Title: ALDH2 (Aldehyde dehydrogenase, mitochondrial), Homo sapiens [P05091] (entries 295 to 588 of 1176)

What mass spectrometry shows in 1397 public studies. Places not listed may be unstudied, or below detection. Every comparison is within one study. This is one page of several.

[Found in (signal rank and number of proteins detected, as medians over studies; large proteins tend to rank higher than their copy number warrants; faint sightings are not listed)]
  peripheral nerve; no. 150 of 450 (1 study)
  stem cell-derived cerebral organoids; no. 540 of 5600 (1 study)
  SH-SY5Y cells; no. 610 of 7300 (14 studies, middle half 430 to 780)
  HUVEC; no. 560 of 6000 (7 studies, 240 to 720)
  proximal tubular epithelial cells; no. 570 of 6400 (1 study)
  THP-1 cells; no. 480 of 4400 (18 studies, middle half 290 to 860)
  cortical plate; no. 370 of 2600 (1 study)
  appendix; no. 330 of 2000 (1 study)
  Huh-7 Lunet cells; no. 380 of 2700 (1 study)
  kidney endothelial cells; no. 680 of 8500 (1 study)
  vertebral bone marrow; no. 210 of 760 (1 study)
  cortical neurons; no. 350 of 2200 (1 study)
  neurons; no. 570 of 5800 (1 study)
  thyroid gland; no. 480 of 4000 (3 studies, 370 to 490)
  thrombus; no. 320 of 1800 (2 studies, 84 to 550)
  neuroepithelial stem cells; no. 430 of 3200 (1 study)
  fibroblasts (Homo sapiens with human cytomegalovirus); no. 620 of 6600 (1 study)
  blood outgrowth endothelial cells; no. 700 of 8300 (1 study)
  T-REx-293 cells; no. 650 of 7100 (2 studies, 610 to 680)
  trophoblast stem cells; no. 550 of 5200 (2 studies, 490 to 620)
  DKFZ-BT40 cells; no. 580 of 5600 (1 study)
  NCI-H838 cells; no. 430 of 3100 (1 study)
  placenta barrier model; no. 650 of 7000 (1 study)
  pelvis bone marrow; no. 580 of 5500 (1 study)
  skeletal muscle; no. 360 of 2100 (17 studies, middle half 290 to 450)
  liver perfusate; no. 100 of 170 (1 study)
  cardiac endothelial cells; no. 720 of 8400 (1 study)
  Caco-2 cells; no. 530 of 4500 (7 studies, 240 to 740)
  SF188 cells; no. 420 of 2800 (1 study)
  prostate tumor xenograft; no. 310 of 1500 (1 study)
  breast tumor; no. 450 of 3200 (9 studies, middle half 410 to 690)
  olfactory mucosa; no. 460 of 3300 (1 study)
  trigeminal ganglion; no. 380 of 2300 (1 study)
  gastric tumor tissue; no. 310 of 1500 (1 study)
  A549 cells (Homo sapiens with Human adenovirus C serotype 5); no. 600 of 5600 (1 study)
  A549 cells (Homo sapiens with Severe acute respiratory syndrome coronavirus 2); no. 510 of 4100 (4 studies, 340 to 1200)
  HFFF-TERT fibroblasts (Homo sapiens with Human betaherpesvirus 5); no. 680 of 7000 (2 studies, 480 to 870)
  HBLAK cells; no. 400 of 2400 (1 study)
  SK-N-SH cells (Homo sapiens with Japanese encephalitis virus); no. 460 of 3200 (1 study)
  peripheral blood AML blasts; no. 600 of 5500 (1 study)
  SK-N-SH cells (Homo sapiens with West Nile virus); no. 460 of 3200 (1 study)
  HFFF2 cells; no. 660 of 6700 (1 study)
  pleura; no. 610 of 5500 (1 study)
  granulosa cells; no. 520 of 4000 (4 studies, 340 to 930)
  limbal epithelial stem cells; no. 530 of 4100 (1 study)
  HFFF2 cells (Homo sapiens with Human betaherpesvirus 5); no. 680 of 6800 (1 study)
  neural progenitor cells; no. 670 of 6500 (4 studies, 560 to 740)
  microglia; no. 710 of 7200 (1 study)
  sputum; no. 390 of 2200 (2 studies, 220 to 570)
  intestine; no. 410 of 2400 (2 studies, 120 to 690)
  SK-N-BE(2) cells; no. 680 of 6600 (2 studies, 570 to 790)
  skeletal muscle myotubes; no. 490 of 3400 (2 studies, 340 to 640)
  brain endothelial cells; no. 780 of 8500 (1 study)
  pancreatic tumor stroma; no. 370 of 1900 (1 study)
  synovial fibroblasts; no. 650 of 6000 (1 study)
  SGBS preadipocytes; no. 430 of 2600 (1 study)
  cardiac organoids; no. 600 of 5000 (2 studies, 440 to 750)
  glomeruli; no. 340 of 1600 (3 studies, 100 to 400)
  iPSC-derived cortical neurons; no. 630 of 5500 (2 studies, 490 to 760)
  midbrain organoids; no. 560 of 4400 (2 studies, 260 to 860)
  SW1710 cells; no. 430 of 2500 (1 study)
  HT-29 cells; no. 720 of 7100 (6 studies, 200 to 1900)
  pancreatic stroma; no. 380 of 2000 (1 study)
  RD cells; no. 760 of 7700 (2 studies, 550 to 970)
  cartilage chondrocytes; no. 480 of 3100 (1 study)
  stem cell-derived cardiomyocyte aggregates; no. 550 of 4000 (1 study)
  SaOS-2 cells; no. 640 of 5400 (2 studies, 380 to 900)
  renal proximal tubular epithelial cells; no. 760 of 7500 (1 study)
  pancreatic duct-like organoids; no. 630 of 5200 (2 studies, 470 to 790)
  293T cells (Homo sapiens with Severe acute respiratory syndrome coronavirus 2); no. 770 of 7600 (1 study)
  metastatic tumor; no. 400 of 2100 (1 study)
  Ramos cells; no. 590 of 4500 (5 studies, 290 to 890)
  iPSC-derived neuronal cells; no. 770 of 7600 (1 study)
  trophectoderm stem cells; no. 490 of 3000 (1 study)
  SCC-25 cells; no. 510 of 3300 (1 study)
  PSN1 cells; no. 840 of 8900 (1 study)
  MKN45 cells; no. 440 of 2400 (1 study)
  cervical squamous cell carcinoma cells; no. 720 of 6300 (1 study)
  peripheral blood mononuclear cells; no. 700 of 5900 (5 studies, 220 to 1500)
  SU.86.86 cells; no. 810 of 7900 (1 study)
  Flp-In T-REx 293 cells; no. 830 of 8300 (1 study)
  urinary bladder; no. 500 of 3100 (2 studies, 360 to 650)
  MKN cells; no. 430 of 2200 (1 study)
  NB1 cells; no. 840 of 8300 (2 studies, 750 to 920)
  A2780 cells; no. 790 of 7300 (3 studies, 640 to 2000)
  coronary artery smooth muscle cells; no. 560 of 3600 (2 studies, 480 to 630)
  DKFZ-BT66 cells; no. 700 of 5700 (1 study)
  A549 cells (Homo sapiens with Influenza B virus); no. 680 of 5300 (1 study)
  SW480 and SW620 cells; no. 570 of 3700 (1 study)
  head and neck squamous cell carcinoma tumor; no. 910 of 9200 (1 study)
  renal proximal tubular epithelial cells (Homo sapiens with BK polyomavirus); no. 820 of 7500 (1 study)
  oral squamous cell carcinoma; no. 640 of 4600 (1 study)
  intrahepatic cholangiocarcinoma cell lines; no. 490 of 2700 (1 study)
  iPSC-derived neurons; no. 780 of 6600 (5 studies, 540 to 1600)
  THP-1 cells (Homo sapiens with Semliki Forest virus); no. 670 of 4900 (1 study)
  nasal mucosa; no. 480 of 2400 (2 studies, 390 to 560)
  MDA-MB-468 cells; no. 710 of 5400 (4 studies, 320 to 920)
  HLE-B3 cells; no. 670 of 4600 (1 study)
  umbilical vein endothelial cells; no. 630 of 4100 (6 studies, 230 to 1200)
  skeletal muscle fibers; no. 460 of 2200 (7 studies, 250 to 1100)
  3D bone model; no. 570 of 3300 (1 study)
  pluripotent stem cell-derived neurons; no. 630 of 4100 (1 study)
  type 1 skeletal muscle fibers; no. 430 of 1900 (1 study)
  dermal interstitial fluid; no. 360 of 1300 (1 study)
  THP-1 macrophages; no. 700 of 4800 (11 studies, middle half 550 to 1200)
  NT2 cells; no. 790 of 6100 (2 studies, 780 to 790)
  lymph node perfusate; no. 390 of 1500 (1 study)
  bone marrow mesenchymal stromal cells; no. 710 of 4800 (2 studies, 660 to 760)
  ventricular zone; no. 520 of 2600 (1 study)
  MDA-MB-415 cells; no. 650 of 4000 (1 study)
  iPS cells; no. 600 of 3400 (5 studies, 490 to 610)
  mature scar; no. 390 of 1400 (1 study)
  brainstem organoids; no. 570 of 3000 (1 study)
  cerebral arteries; no. 210 of 430 (1 study)
  blood neutrophils; no. 640 of 3800 (9 studies, middle half 590 to 950)
  femoral artery; no. 630 of 3600 (1 study)
  MNT-1 cells; no. 790 of 5800 (2 studies, 510 to 1100)
  esophageal epithelium; no. 520 of 2500 (1 study)
  Ewing sarcoma xenograft tumors (Homo sapiens with Mus musculus); no. 780 of 5600 (1 study)
  HEK293T cells; no. 760 of 5300 (46 studies, middle half 610 to 900)
  trophectoderm-like cells; no. 990 of 8600 (1 study)
  N/TERT-1 keratinocytes; no. 880 of 6900 (1 study)
  peripheral blood leukemia cells; no. 800 of 5600 (3 studies, 500 to 850)
  Caki-2 cells; no. 490 of 2100 (2 studies, 420 to 560)
  C-28/I2 cells; no. 660 of 3800 (1 study)
  mural thrombus; no. 450 of 1700 (1 study)
  PNT1A cells; no. 780 of 5300 (1 study)
  HFFF-TERT fibroblasts (Homo sapiens with human cytomegalovirus); no. 820 of 5800 (1 study)
  cancer cell lines; no. 900 of 6900 (2 studies, 870 to 930)
  sonicate fluid; no. 470 of 1900 (2 studies, 270 to 670)
  SNU-387 cells; no. 870 of 6300 (2 studies, 720 to 1000)
  CuFi-5 cells; no. 660 of 3700 (1 study)
  COR-L24 cells; no. 1000 of 8500 (1 study)
  H460 cells; no. 890 of 6500 (1 study)
  articular chondrocytes; no. 940 of 7200 (1 study)
  293T cells; no. 810 of 5400 (2 studies, 730 to 890)
  muscle-tendon tissue; no. 610 of 3000 (1 study)
  neutrophils; no. 610 of 3100 (4 studies, 400 to 720)
  stratum corneum; no. 660 of 3500 (1 study)
  MRC-5 cells (Homo sapiens with Simian adenovirus Y25 with Severe acute respiratory syndrome coronavirus 2); no. 860 of 5900 (1 study)
  CD34+ bone marrow cells; no. 710 of 4100 (1 study)
  DLD-1 cells; no. 760 of 4600 (7 studies, 620 to 1900)
  H292 cells; no. 460 of 1700 (1 study)
  monocyte-derived dendritic cells; no. 520 of 2100 (1 study)
  neuroblastoma cells; no. 540 of 2300 (2 studies, 370 to 720)
  nasal epithelium ALI culture (Homo sapiens with Severe acute respiratory syndrome coronavirus 2); no. 740 of 4300 (1 study)
  CFPAC-1 cells; no. 530 of 2200 (2 studies, 250 to 810)
  Huh7 xenograft tumor (Homo sapiens with Mus musculus); no. 760 of 4400 (1 study)
  blood; no. 350 of 950 (1 study)
  D283 Med cells; no. 1100 of 9600 (1 study)
  CHP-212 cells; no. 500 of 1900 (1 study)
  brain organoids (Homo sapiens with Oropouche virus); no. 840 of 5200 (1 study)
  iPSC-derived skeletal muscle cells; no. 400 of 1200 (1 study)
  nasal epithelium ALI culture; no. 760 of 4300 (1 study)
  HEK293A cells; no. 770 of 4400 (1 study)
  astrocytes; no. 740 of 4000 (3 studies, 350 to 860)
  MRC-5 cells; no. 700 of 3500 (3 studies, 430 to 1800)
  iPSC-derived cardioids; no. 800 of 4600 (1 study)
  kidney tubular epithelial cells; no. 1100 of 9200 (1 study)
  SW480 cells; no. 970 of 6700 (8 studies, middle half 780 to 1000)
  DU145 cells; no. 930 of 6200 (2 studies, 900 to 960)
  U2OS cells; no. 830 of 5000 (19 studies, middle half 680 to 970)
  sural nerve; no. 360 of 920 (1 study)
  RH36 cells; no. 780 of 4300 (1 study)
  A549-ACE2 cells; no. 900 of 5700 (3 studies, 290 to 1200)
  differentiated SH-SY5Y cells; no. 440 of 1300 (1 study)
  bone marrow plasma cells; no. 840 of 4900 (2 studies, 560 to 1100)
  dental pulp; no. 360 of 870 (1 study)
  A549-ACE2 cells (Homo sapiens with Severe acute respiratory syndrome coronavirus 2); no. 910 of 5700 (3 studies, 330 to 1200)
  glioblastoma stem cells; no. 660 of 2900 (2 studies, 320 to 1000)
  IMR-32 cells; no. 690 of 3200 (1 study)
  prostate cancer cells; no. 1000 of 7100 (3 studies, 540 to 3600)
  HPNE cells; no. 860 of 4900 (1 study)
  SiHa cells; no. 460 of 1400 (1 study)
  placenta; no. 490 of 1600 (1 study)
  bone marrow; no. 760 of 3800 (2 studies, 600 to 920)
  AML cells; no. 940 of 5800 (4 studies, 180 to 1900)
  A549-ACE2 cells (Homo sapiens with Severe acute respiratory syndrome-related coronavirus); no. 940 of 5700 (1 study)
  OVCAR-3 cells; no. 1200 of 8700 (2 studies, 490 to 1800)
  ECRF24 cells; no. 720 of 3300 (1 study)
  NBL-S cells; no. 780 of 3900 (1 study)
  LNCaP cells; no. 890 of 5000 (8 studies, middle half 520 to 1100)
  92-1 cells; no. 690 of 2900 (1 study)
  embryonic stem cells; no. 1100 of 7100 (6 studies, 700 to 2200)
  arterial media; no. 330 of 670 (1 study)
  MDA-MB-231 cells; no. 820 of 4100 (36 studies, middle half 600 to 1100)
  peripheral blood leukocytes; no. 810 of 4100 (1 study)
  HEK293 cells; no. 960 of 5500 (49 studies, middle half 780 to 1300)
  OV231 cells; no. 1100 of 7200 (1 study)
  mesangial cells; no. 1100 of 6800 (1 study)
  type 2 skeletal muscle fibers; no. 570 of 1900 (1 study)
  SK-N-BE(2) cells (Homo sapiens with Human alphaherpesvirus 3); no. 980 of 5600 (1 study)
  IGROV1 cells; no. 940 of 5200 (1 study)
  LM3 cells; no. 950 of 5300 (1 study)
  CHLA-266 cells; no. 690 of 2700 (1 study)
  induced pluripotent stem cells; no. 1100 of 7000 (20 studies, middle half 870 to 1300)
  VM-Cub-1 cells; no. 660 of 2400 (1 study)
  BJ fibroblasts; no. 680 of 2500 (1 study)
  brain capillary; no. 270 of 390 (1 study)
  lymph node; no. 610 of 2000 (1 study)
  JeKo-1 cells; no. 1000 of 5500 (1 study)
  iPSC-derived midbrain progenitor cells; no. 1100 of 6700 (1 study)
  coronary artery; no. 410 of 880 (1 study)
  SUIT-2.028 cells; no. 580 of 1700 (1 study)
  intracellular in epithelial cells (Pseudomonas aeruginosa with Homo sapiens); no. 910 of 4200 (1 study)
  gingival crevicular fluid (Homo sapiens with microbial community); no. 690 of 2500 (1 study)
  brain parenchyma; no. 340 of 570 (1 study)
  kidney organoids; no. 880 of 3800 (2 studies, 570 to 1200)
  intervertebral disc; no. 540 of 1400 (1 study)
  NCH82 cells; no. 740 of 2600 (1 study)
  testicular peritubular cells; no. 500 of 1200 (1 study)
  LNCaP AI cells; no. 1200 of 6700 (1 study)
  HFF-1 cells; no. 1000 of 4700 (4 studies, 670 to 2000)
  chronic lymphocytic leukemia cells; no. 940 of 4000 (2 studies, 45 to 1800)
  oral squamous cell carcinoma tissue; no. 610 of 1700 (1 study)
  ERα-CALUX cells; no. 1000 of 4700 (1 study)
  H1792 cells; no. 800 of 2900 (1 study)
  K562 cells; no. 1100 of 5900 (23 studies, middle half 800 to 1500)
  IMR-90 cells; no. 1300 of 7500 (1 study)
  mammary xenograft tumor (Homo sapiens with Mus musculus); no. 1300 of 8100 (1 study)
  lung microvascular endothelial cells; no. 1000 of 4600 (1 study)
  skin mast cells; no. 810 of 2900 (1 study)
  vestibular schwannoma; no. 350 of 530 (1 study)
  glioma stem cells; no. 1300 of 7000 (3 studies, 1100 to 3100)
  tumor-associated macrophages; no. 1000 of 4700 (2 studies, 920 to 1200)
  ARPE-19 cells; no. 1200 of 6600 (2 studies, 1000 to 1500)
  tumor pericytes; no. 1200 of 5600 (1 study)
  vertebra bone marrow; no. 1100 of 5400 (1 study)
  giant cell tumor of bone cells; no. 1300 of 7000 (1 study)
  SiHa cells (Homo sapiens with Human papillomavirus type 16); no. 980 of 3900 (1 study)
  adipose tissue mast cells; no. 860 of 3000 (1 study)
  SK-N-SH cells (Homo sapiens with Severe acute respiratory syndrome coronavirus 2); no. 1100 of 4600 (1 study)
  AML blasts; no. 1200 of 5800 (2 studies)
  HFF-1 cells (Homo sapiens with Human betaherpesvirus 5); no. 1100 of 5100 (1 study)
  2102Ep cells; no. 910 of 3200 (1 study)
  skin dermal-epidermal junction; no. 490 of 920 (1 study)
  LN-18 cells; no. 760 of 2300 (1 study)
  DAOY cells; no. 1200 of 5900 (2 studies, 1100 to 1400)
  LX-2 cells; no. 1400 of 7300 (2 studies, 840 to 1900)
  embryoid bodies; no. 1400 of 7200 (1 study)
  Flp-In 293 cells; no. 1400 of 7700 (1 study)
  skeletal muscle organoids; no. 500 of 920 (1 study)
  bronchial epithelial cells; no. 1000 of 3700 (3 studies, 210 to 1600)
  pluripotent stem cells; no. 1200 of 5600 (1 study)
  uterosacral ligament; no. 500 of 870 (1 study)
  upper respiratory tract swabs (Homo sapiens with Severe acute respiratory syndrome coronavirus 2); no. 590 of 1200 (1 study)
  epiretinal membrane; no. 570 of 1200 (1 study)
  Expi293F cells; no. 980 of 3400 (1 study)
  Merkel cell carcinoma xenograft tumor (Homo sapiens with Mus musculus); no. 1700 of 11000 (1 study)
  T24 cells; no. 1500 of 7700 (2 studies, 1300 to 1700)
  bone marrow mesenchymal stem cells; no. 1100 of 4000 (3 studies, 520 to 2300)
  QBI-293 cells; no. 1400 of 7000 (1 study)
  HMC3 cells; no. 1600 of 8200 (1 study)
  SUIT-2 cells; no. 820 of 2300 (2 studies, 660 to 990)
  leukemic stem/progenitor cells; no. 1500 of 7800 (1 study)
  bone marrow leukemic blasts; no. 800 of 2200 (1 study)
  dermal lymphatic endothelial cells; no. 1200 of 4600 (1 study)
  GAMG cells; no. 1500 of 7000 (2 studies, 1400 to 1500)
  colon cancer cells; no. 1400 of 6100 (1 study)
  Tig120 fibroblasts; no. 1000 of 3500 (1 study)
  ChiPS4 cells; no. 1100 of 3900 (1 study)
  NB4 cells; no. 1400 of 6000 (1 study)
  urothelial cells; no. 1500 of 7500 (1 study)
  dental pulp stem cells; no. 1200 of 4400 (1 study)
  HFE cells; no. 730 of 1700 (1 study)
  tear fluid and conjunctival cells; no. 590 of 1100 (1 study)
  ovarian clear cell carcinoma cells; no. 1400 of 6100 (1 study)
  iPSC-derived neural stem cells; no. 710 of 1500 (1 study)
  HCT116 cells; no. 1400 of 5400 (31 studies, middle half 1000 to 1800)
  endometrial organoids; no. 600 of 1100 (1 study)
  HaCaT cells; no. 1300 of 4900 (6 studies, 470 to 2800)
  iPSC-derived myoblasts; no. 1400 of 5700 (1 study)
  keratinocytes; no. 1200 of 4000 (5 studies, 940 to 1900)
  urothelial cells (Homo sapiens with BK polyomavirus); no. 1600 of 7500 (1 study)
  H9 embryonic stem cells; no. 1300 of 4600 (1 study)
  MKL-1 cells (Homo sapiens with Merkel cell polyomavirus); no. 1200 of 3900 (1 study)
  pericytes; no. 1500 of 6500 (1 study)
  dermal fibroblasts; no. 1400 of 5300 (10 studies, middle half 860 to 1800)
  mammary epithelial and breast cancer cell lines; no. 1200 of 4300 (1 study)
  Ishikawa cells; no. 1400 of 5400 (2 studies, 780 to 2000)
  Hs 766T cells; no. 930 of 2400 (2 studies, 630 to 1200)
  low-grade serous ovarian carcinoma cell lines; no. 1400 of 5500 (1 study)
  HFFF-TERT fibroblasts; no. 1600 of 6900 (2 studies, 1500 to 1600)
  organotypic epidermis; no. 1600 of 6700 (1 study)
  iPSC-derived neural stem cells (Homo sapiens with Dengue virus); no. 740 of 1500 (1 study)
  amniotic fluid cells; no. 1000 of 2700 (1 study)
  UPMM2 cells; no. 1100 of 3000 (1 study)
  MO3.13 cells; no. 810 of 1700 (3 studies, 680 to 1400)
  HT-1080 cells; no. 1800 of 8500 (2 studies, 1400 to 2200)
  olfactory neuroepithelial cells; no. 1100 of 2900 (1 study)
  triple-negative breast cancer cells; no. 930 of 2300 (1 study)
  decidua; no. 850 of 1900 (1 study)
  adipose-derived stem cells; no. 1100 of 3100 (1 study)
  MelJuso cells; no. 1200 of 3400 (1 study)